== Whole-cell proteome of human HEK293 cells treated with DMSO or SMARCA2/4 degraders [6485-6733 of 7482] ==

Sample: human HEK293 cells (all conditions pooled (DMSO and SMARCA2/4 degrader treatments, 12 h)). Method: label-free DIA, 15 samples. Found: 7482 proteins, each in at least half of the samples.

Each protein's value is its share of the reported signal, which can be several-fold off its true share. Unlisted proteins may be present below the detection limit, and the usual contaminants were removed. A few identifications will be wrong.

{"gene": "TRAF7", "abundance (ppm)": 7.3, "detected in": "15/15"}
{"gene": "SARAF", "abundance (ppm)": 7.3, "detected in": "15/15"}
{"gene": "PMS2", "abundance (ppm)": 7.3, "detected in": "15/15"}
{"gene": "WDR47", "abundance (ppm)": 7.3, "detected in": "15/15"}
{"gene": "PHACTR2", "abundance (ppm)": 7.3, "detected in": "15/15"}
{"gene": "ZNF703", "abundance (ppm)": 7.3, "detected in": "14/15"}
{"gene": "ZFHX4", "abundance (ppm)": 7.3, "detected in": "15/15"}
{"gene": "ASNSD1", "abundance (ppm)": 7.3, "detected in": "11/15"}
{"gene": "BOLA1", "abundance (ppm)": 7.3, "detected in": "10/15"}
{"gene": "PHF14", "abundance (ppm)": 7.3, "detected in": "15/15"}
{"gene": "TIPIN", "abundance (ppm)": 7.3, "detected in": "15/15"}
{"gene": "TCTN2", "abundance (ppm)": 7.3, "detected in": "13/15"}
{"gene": "FBXO30", "abundance (ppm)": 7.2, "detected in": "14/15"}
{"gene": "HELZ2", "abundance (ppm)": 7.2, "detected in": "14/15"}
{"gene": "H1-6", "abundance (ppm)": 7.2, "detected in": "12/15"}
{"gene": "CDR2L", "abundance (ppm)": 7.2, "detected in": "11/15"}
{"gene": "CAPN5", "abundance (ppm)": 7.2, "detected in": "15/15"}
{"gene": "ULK3", "abundance (ppm)": 7.2, "detected in": "12/15"}
{"gene": "USP34", "abundance (ppm)": 7.2, "detected in": "15/15"}
{"gene": "ATAT1", "abundance (ppm)": 7.2, "detected in": "15/15"}
{"gene": "POLE2", "abundance (ppm)": 7.2, "detected in": "13/15"}
{"gene": "GMCL1", "abundance (ppm)": 7.2, "detected in": "15/15"}
{"gene": "EVI5", "abundance (ppm)": 7.2, "detected in": "14/15"}
{"gene": "HS1BP3", "abundance (ppm)": 7.2, "detected in": "10/15"}
{"gene": "DMXL2", "abundance (ppm)": 7.2, "detected in": "15/15"}
{"gene": "CHML", "abundance (ppm)": 7.2, "detected in": "12/15"}
{"gene": "NR2C1", "abundance (ppm)": 7.2, "detected in": "14/15"}
{"gene": "SEMA4C", "abundance (ppm)": 7.1, "detected in": "13/15"}
{"gene": "ADAT3", "abundance (ppm)": 7.1, "detected in": "14/15"}
{"gene": "ERF", "abundance (ppm)": 7.1, "detected in": "14/15"}
{"gene": "ZNF652", "abundance (ppm)": 7.1, "detected in": "14/15"}
{"gene": "SLC25A36", "abundance (ppm)": 7.1, "detected in": "15/15"}
{"gene": "PKNOX1", "abundance (ppm)": 7.1, "detected in": "15/15"}
{"gene": "TULP3", "abundance (ppm)": 7.1, "detected in": "11/15"}
{"gene": "CUEDC2", "abundance (ppm)": 7.1, "detected in": "15/15"}
{"gene": "TTC9C", "abundance (ppm)": 7.1, "detected in": "11/15"}
{"gene": "TCEAL3", "abundance (ppm)": 7.1, "detected in": "13/15"}
{"gene": "TUT7", "abundance (ppm)": 7.1, "detected in": "14/15"}
{"gene": "ANOS1", "abundance (ppm)": 7.1, "detected in": "14/15"}
{"gene": "PFKFB3", "abundance (ppm)": 7.1, "detected in": "10/15"}
{"gene": "DTWD2", "abundance (ppm)": 7.1, "detected in": "13/15"}
{"gene": "BACE2", "abundance (ppm)": 7.1, "detected in": "15/15"}
{"gene": "ZBTB48", "abundance (ppm)": 7.1, "detected in": "13/15"}
{"gene": "GATM", "abundance (ppm)": 7.1, "detected in": "15/15"}
{"gene": "CINP", "abundance (ppm)": 7.1, "detected in": "8/15"}
{"gene": "MMAA", "abundance (ppm)": 7.1, "detected in": "12/15"}
{"gene": "COQ2", "abundance (ppm)": 7.1, "detected in": "13/15"}
{"gene": "CRTC1", "abundance (ppm)": 7, "detected in": "15/15"}
{"gene": "EPB41L1", "abundance (ppm)": 7, "detected in": "14/15"}
{"gene": "GPBP1", "abundance (ppm)": 7, "detected in": "15/15"}
{"gene": "NOTCH1", "abundance (ppm)": 7, "detected in": "15/15"}
{"gene": "NFX1", "abundance (ppm)": 7, "detected in": "15/15"}
{"gene": "TICRR", "abundance (ppm)": 7, "detected in": "15/15"}
{"gene": "PHLPP1", "abundance (ppm)": 7, "detected in": "15/15"}
{"gene": "SLC4A4", "abundance (ppm)": 7, "detected in": "15/15"}
{"gene": "EYA4", "abundance (ppm)": 7, "detected in": "12/15"}
{"gene": "HOMER3", "abundance (ppm)": 7, "detected in": "15/15"}
{"gene": "MED29", "abundance (ppm)": 7, "detected in": "12/15"}
{"gene": "TENT4A", "abundance (ppm)": 7, "detected in": "13/15"}
{"gene": "ARHGAP5", "abundance (ppm)": 7, "detected in": "14/15"}
{"gene": "LPCAT4", "abundance (ppm)": 7, "detected in": "15/15"}
{"gene": "ARHGAP10", "abundance (ppm)": 7, "detected in": "13/15"}
{"gene": "SZRD1", "abundance (ppm)": 7, "detected in": "14/15"}
{"gene": "TMPPE", "abundance (ppm)": 7, "detected in": "11/15"}
{"gene": "ZDHHC2", "abundance (ppm)": 7, "detected in": "8/15"}
{"gene": "GTF2E1", "abundance (ppm)": 7, "detected in": "14/15"}
{"gene": "KIF7", "abundance (ppm)": 7, "detected in": "15/15"}
{"gene": "AP1G2", "abundance (ppm)": 7, "detected in": "13/15"}
{"gene": "ZNF8", "abundance (ppm)": 7, "detected in": "15/15"}
{"gene": "FOXO3", "abundance (ppm)": 6.9, "detected in": "15/15"}
{"gene": "DTNB", "abundance (ppm)": 6.9, "detected in": "15/15"}
{"gene": "BCL2L11", "abundance (ppm)": 6.9, "detected in": "11/15"}
{"gene": "CEP350", "abundance (ppm)": 6.9, "detected in": "15/15"}
{"gene": "CDC25C", "abundance (ppm)": 6.9, "detected in": "15/15"}
{"gene": "SMCR8", "abundance (ppm)": 6.9, "detected in": "13/15"}
{"gene": "ROGDI", "abundance (ppm)": 6.9, "detected in": "15/15"}
{"gene": "NADSYN1", "abundance (ppm)": 6.9, "detected in": "15/15"}
{"gene": "GAS2L3", "abundance (ppm)": 6.9, "detected in": "15/15"}
{"gene": "BLOC1S5", "abundance (ppm)": 6.9, "detected in": "15/15"}
{"gene": "GGA3", "abundance (ppm)": 6.9, "detected in": "13/15"}
{"gene": "DNAJC12", "abundance (ppm)": 6.9, "detected in": "10/15"}
{"gene": "GRAMD1B", "abundance (ppm)": 6.9, "detected in": "14/15"}
{"gene": "OSMR", "abundance (ppm)": 6.8, "detected in": "13/15"}
{"gene": "CCP110", "abundance (ppm)": 6.8, "detected in": "15/15"}
{"gene": "LRP2", "abundance (ppm)": 6.8, "detected in": "13/15"}
{"gene": "DERPC", "abundance (ppm)": 6.8, "detected in": "11/15"}
{"gene": "MAP4K3", "abundance (ppm)": 6.8, "detected in": "15/15"}
{"gene": "ATXN1L", "abundance (ppm)": 6.8, "detected in": "15/15"}
{"gene": "TMCC1", "abundance (ppm)": 6.8, "detected in": "15/15"}
{"gene": "IPO13", "abundance (ppm)": 6.8, "detected in": "15/15"}
{"gene": "CEP89", "abundance (ppm)": 6.8, "detected in": "15/15"}
{"gene": "ABCD4", "abundance (ppm)": 6.8, "detected in": "15/15"}
{"gene": "TAF1B", "abundance (ppm)": 6.8, "detected in": "13/15"}
{"gene": "TPRKB", "abundance (ppm)": 6.8, "detected in": "10/15"}
{"gene": "MSL3", "abundance (ppm)": 6.8, "detected in": "15/15"}
{"gene": "DNAJB9", "abundance (ppm)": 6.8, "detected in": "13/15"}
{"gene": "ADARB1", "abundance (ppm)": 6.8, "detected in": "12/15"}
{"gene": "FBXO9", "abundance (ppm)": 6.8, "detected in": "15/15"}
{"gene": "FHIP1B", "abundance (ppm)": 6.8, "detected in": "11/15"}
{"gene": "GALNT6", "abundance (ppm)": 6.8, "detected in": "15/15"}
{"gene": "N4BP1", "abundance (ppm)": 6.8, "detected in": "13/15"}
{"gene": "BRMS1", "abundance (ppm)": 6.8, "detected in": "13/15"}
{"gene": "CNOT4", "abundance (ppm)": 6.8, "detected in": "13/15"}
{"gene": "WWP1", "abundance (ppm)": 6.8, "detected in": "15/15"}
{"gene": "AKAP10", "abundance (ppm)": 6.8, "detected in": "15/15"}
{"gene": "RFK", "abundance (ppm)": 6.7, "detected in": "10/15"}
{"gene": "PRDM15", "abundance (ppm)": 6.7, "detected in": "15/15"}
{"gene": "AP1S3", "abundance (ppm)": 6.7, "detected in": "10/15"}
{"gene": "USP29", "abundance (ppm)": 6.7, "detected in": "10/15"}
{"gene": "MOCS1", "abundance (ppm)": 6.7, "detected in": "14/15"}
{"gene": "CTIF", "abundance (ppm)": 6.7, "detected in": "15/15"}
{"gene": "ADCY6", "abundance (ppm)": 6.7, "detected in": "11/15"}
{"gene": "IQSEC1", "abundance (ppm)": 6.7, "detected in": "15/15"}
{"gene": "NFKB2", "abundance (ppm)": 6.7, "detected in": "14/15"}
{"gene": "SNX7", "abundance (ppm)": 6.7, "detected in": "13/15"}
{"gene": "CERS1", "abundance (ppm)": 6.7, "detected in": "15/15"}
{"gene": "CCDC85C", "abundance (ppm)": 6.7, "detected in": "15/15"}
{"gene": "B4GALT4", "abundance (ppm)": 6.7, "detected in": "13/15"}
{"gene": "PTGR1", "abundance (ppm)": 6.7, "detected in": "14/15"}
{"gene": "DAB2IP", "abundance (ppm)": 6.7, "detected in": "9/15"}
{"gene": "GTF2A1", "abundance (ppm)": 6.7, "detected in": "12/15"}
{"gene": "ASB6", "abundance (ppm)": 6.7, "detected in": "11/15"}
{"gene": "NIPA1", "abundance (ppm)": 6.7, "detected in": "12/15"}
{"gene": "ZNF93", "abundance (ppm)": 6.7, "detected in": "15/15"}
{"gene": "LYSMD1", "abundance (ppm)": 6.6, "detected in": "13/15"}
{"gene": "SIRT6", "abundance (ppm)": 6.6, "detected in": "14/15"}
{"gene": "ZNF689", "abundance (ppm)": 6.6, "detected in": "14/15"}
{"gene": "TPST2", "abundance (ppm)": 6.6, "detected in": "10/15"}
{"gene": "LIN54", "abundance (ppm)": 6.6, "detected in": "14/15"}
{"gene": "RBSN", "abundance (ppm)": 6.6, "detected in": "14/15"}
{"gene": "RASSF7", "abundance (ppm)": 6.6, "detected in": "12/15"}
{"gene": "BAG1", "abundance (ppm)": 6.6, "detected in": "14/15"}
{"gene": "LRP1", "abundance (ppm)": 6.6, "detected in": "15/15"}
{"gene": "TRADD", "abundance (ppm)": 6.6, "detected in": "14/15"}
{"gene": "TSC22D2", "abundance (ppm)": 6.6, "detected in": "15/15"}
{"gene": "ZC2HC1A", "abundance (ppm)": 6.6, "detected in": "15/15"}
{"gene": "ARHGEF6", "abundance (ppm)": 6.6, "detected in": "9/15"}
{"gene": "SMYD5", "abundance (ppm)": 6.6, "detected in": "11/15"}
{"gene": "DENND4A", "abundance (ppm)": 6.6, "detected in": "15/15"}
{"gene": "AKAP11", "abundance (ppm)": 6.6, "detected in": "14/15"}
{"gene": "MANSC1", "abundance (ppm)": 6.6, "detected in": "8/15"}
{"gene": "VPS13B", "abundance (ppm)": 6.6, "detected in": "14/15"}
{"gene": "ZNF317", "abundance (ppm)": 6.6, "detected in": "15/15"}
{"gene": "RNASEL", "abundance (ppm)": 6.5, "detected in": "13/15"}
{"gene": "ZDHHC21", "abundance (ppm)": 6.5, "detected in": "13/15"}
{"gene": "RAPGEF2", "abundance (ppm)": 6.5, "detected in": "10/15"}
{"gene": "ZWILCH", "abundance (ppm)": 6.5, "detected in": "13/15"}
{"gene": "ICOSLG", "abundance (ppm)": 6.5, "detected in": "13/15"}
{"gene": "MT-CO1", "abundance (ppm)": 6.5, "detected in": "10/15"}
{"gene": "TERF1", "abundance (ppm)": 6.5, "detected in": "13/15"}
{"gene": "HPSE", "abundance (ppm)": 6.5, "detected in": "14/15"}
{"gene": "BCAR1", "abundance (ppm)": 6.5, "detected in": "15/15"}
{"gene": "RAB36", "abundance (ppm)": 6.5, "detected in": "15/15"}
{"gene": "HOXD11", "abundance (ppm)": 6.5, "detected in": "15/15"}
{"gene": "ADGRG6", "abundance (ppm)": 6.5, "detected in": "15/15"}
{"gene": "NR1H2", "abundance (ppm)": 6.5, "detected in": "13/15"}
{"gene": "ELF2", "abundance (ppm)": 6.5, "detected in": "15/15"}
{"gene": "COG3", "abundance (ppm)": 6.5, "detected in": "15/15"}
{"gene": "ALKBH1", "abundance (ppm)": 6.5, "detected in": "15/15"}
{"gene": "FAM204A", "abundance (ppm)": 6.5, "detected in": "14/15"}
{"gene": "EIF2AK4", "abundance (ppm)": 6.5, "detected in": "13/15"}
{"gene": "ETFRF1", "abundance (ppm)": 6.4, "detected in": "11/15"}
{"gene": "ABL2", "abundance (ppm)": 6.4, "detected in": "14/15"}
{"gene": "AKTIP", "abundance (ppm)": 6.4, "detected in": "12/15"}
{"gene": "SERPINB8", "abundance (ppm)": 6.4, "detected in": "13/15"}
{"gene": "TDP1", "abundance (ppm)": 6.4, "detected in": "15/15"}
{"gene": "EML1", "abundance (ppm)": 6.4, "detected in": "15/15"}
{"gene": "RELT", "abundance (ppm)": 6.4, "detected in": "11/15"}
{"gene": "CHST10", "abundance (ppm)": 6.4, "detected in": "11/15"}
{"gene": "BICD1", "abundance (ppm)": 6.4, "detected in": "15/15"}
{"gene": "BICRA", "abundance (ppm)": 6.4, "detected in": "15/15"}
{"gene": "TRIM65", "abundance (ppm)": 6.4, "detected in": "13/15"}
{"gene": "APOBEC3F", "abundance (ppm)": 6.4, "detected in": "12/15"}
{"gene": "LZTR1", "abundance (ppm)": 6.4, "detected in": "15/15"}
{"gene": "KIAA1191", "abundance (ppm)": 6.4, "detected in": "15/15"}
{"gene": "JARID2", "abundance (ppm)": 6.4, "detected in": "15/15"}
{"gene": "C7orf25", "abundance (ppm)": 6.4, "detected in": "13/15"}
{"gene": "SMO", "abundance (ppm)": 6.4, "detected in": "9/15"}
{"gene": "MVK", "abundance (ppm)": 6.4, "detected in": "10/15"}
{"gene": "SLC35F2", "abundance (ppm)": 6.4, "detected in": "15/15"}
{"gene": "NDUFAF6", "abundance (ppm)": 6.4, "detected in": "12/15"}
{"gene": "BMPR1A", "abundance (ppm)": 6.4, "detected in": "14/15"}
{"gene": "ISL2", "abundance (ppm)": 6.4, "detected in": "11/15"}
{"gene": "ANKRD40", "abundance (ppm)": 6.4, "detected in": "12/15"}
{"gene": "TMEM248", "abundance (ppm)": 6.4, "detected in": "15/15"}
{"gene": "NFKBIL1", "abundance (ppm)": 6.3, "detected in": "14/15"}
{"gene": "ARHGAP29", "abundance (ppm)": 6.3, "detected in": "14/15"}
{"gene": "CXorf38", "abundance (ppm)": 6.3, "detected in": "13/15"}
{"gene": "RAPGEF6", "abundance (ppm)": 6.3, "detected in": "14/15"}
{"gene": "AMMECR1L", "abundance (ppm)": 6.3, "detected in": "14/15"}
{"gene": "DPP8", "abundance (ppm)": 6.3, "detected in": "13/15"}
{"gene": "SMIM13", "abundance (ppm)": 6.3, "detected in": "15/15"}
{"gene": "TANC2", "abundance (ppm)": 6.3, "detected in": "15/15"}
{"gene": "PIGX", "abundance (ppm)": 6.3, "detected in": "12/15"}
{"gene": "ATG101", "abundance (ppm)": 6.3, "detected in": "12/15"}
{"gene": "CLK1", "abundance (ppm)": 6.3, "detected in": "11/15"}
{"gene": "FAM107B", "abundance (ppm)": 6.3, "detected in": "15/15"}
{"gene": "LRP4", "abundance (ppm)": 6.3, "detected in": "12/15"}
{"gene": "DDR1", "abundance (ppm)": 6.3, "detected in": "14/15"}
{"gene": "ALKBH2", "abundance (ppm)": 6.2, "detected in": "8/15"}
{"gene": "ELF1", "abundance (ppm)": 6.2, "detected in": "13/15"}
{"gene": "ADGRG2", "abundance (ppm)": 6.2, "detected in": "11/15"}
{"gene": "CDC6", "abundance (ppm)": 6.2, "detected in": "15/15"}
{"gene": "MCM8", "abundance (ppm)": 6.2, "detected in": "15/15"}
{"gene": "ZDHHC14", "abundance (ppm)": 6.2, "detected in": "9/15"}
{"gene": "ENSEMBL:ENSBTAP00000023055", "abundance (ppm)": 6.2, "detected in": "15/15"}
{"gene": "ABHD2", "abundance (ppm)": 6.2, "detected in": "11/15"}
{"gene": "TMEM131L", "abundance (ppm)": 6.2, "detected in": "15/15"}
{"gene": "MREG", "abundance (ppm)": 6.2, "detected in": "11/15"}
{"gene": "LIPT1", "abundance (ppm)": 6.2, "detected in": "15/15"}
{"gene": "ARFGEF2", "abundance (ppm)": 6.2, "detected in": "14/15"}
{"gene": "RNF10", "abundance (ppm)": 6.2, "detected in": "15/15"}
{"gene": "CELSR1", "abundance (ppm)": 6.2, "detected in": "14/15"}
{"gene": "GLT8D2", "abundance (ppm)": 6.2, "detected in": "10/15"}
{"gene": "HOXA13", "abundance (ppm)": 6.2, "detected in": "15/15"}
{"gene": "IFT56", "abundance (ppm)": 6.2, "detected in": "12/15"}
{"gene": "ATM", "abundance (ppm)": 6.2, "detected in": "14/15"}
{"gene": "MERTK", "abundance (ppm)": 6.2, "detected in": "12/15"}
{"gene": "C2orf69", "abundance (ppm)": 6.2, "detected in": "14/15"}
{"gene": "SPATA20", "abundance (ppm)": 6.1, "detected in": "15/15"}
{"gene": "ZNF362", "abundance (ppm)": 6.1, "detected in": "15/15"}
{"gene": "C11orf54", "abundance (ppm)": 6.1, "detected in": "13/15"}
{"gene": "GRAMD2B", "abundance (ppm)": 6.1, "detected in": "15/15"}
{"gene": "ATR", "abundance (ppm)": 6.1, "detected in": "14/15"}
{"gene": "VASN", "abundance (ppm)": 6.1, "detected in": "13/15"}
{"gene": "GCNT1", "abundance (ppm)": 6.1, "detected in": "13/15"}
{"gene": "C19orf25", "abundance (ppm)": 6.1, "detected in": "13/15"}
{"gene": "LRIG1", "abundance (ppm)": 6.1, "detected in": "11/15"}
{"gene": "ZNF691", "abundance (ppm)": 6.1, "detected in": "11/15"}
{"gene": "KDM4D", "abundance (ppm)": 6.1, "detected in": "12/15"}
{"gene": "IL10RB", "abundance (ppm)": 6.1, "detected in": "12/15"}
{"gene": "TTI2", "abundance (ppm)": 6.1, "detected in": "15/15"}
{"gene": "CIBAR1", "abundance (ppm)": 6.1, "detected in": "15/15"}
{"gene": "MDP1", "abundance (ppm)": 6.1, "detected in": "9/15"}
{"gene": "MAPK8", "abundance (ppm)": 6.1, "detected in": "14/15"}
{"gene": "HOMER2", "abundance (ppm)": 6.1, "detected in": "10/15"}
{"gene": "KCTD3", "abundance (ppm)": 6.1, "detected in": "15/15"}
{"gene": "MAP3K21", "abundance (ppm)": 6.1, "detected in": "11/15"}
{"gene": "NCOA7", "abundance (ppm)": 6.1, "detected in": "15/15"}
{"gene": "TNFAIP1", "abundance (ppm)": 6, "detected in": "14/15"}
{"gene": "ZNF724", "abundance (ppm)": 6, "detected in": "15/15"}
{"gene": "ITGB3BP", "abundance (ppm)": 6, "detected in": "11/15"}
{"gene": "LGR4", "abundance (ppm)": 6, "detected in": "15/15"}
{"gene": "ZFYVE1", "abundance (ppm)": 6, "detected in": "12/15"}
{"gene": "NFYA", "abundance (ppm)": 6, "detected in": "12/15"}
{"gene": "GPC3", "abundance (ppm)": 6, "detected in": "14/15"}
{"gene": "IFT70B", "abundance (ppm)": 6, "detected in": "15/15"}
{"gene": "TRIM21", "abundance (ppm)": 6, "detected in": "13/15"}
{"gene": "EME1", "abundance (ppm)": 6, "detected in": "11/15"}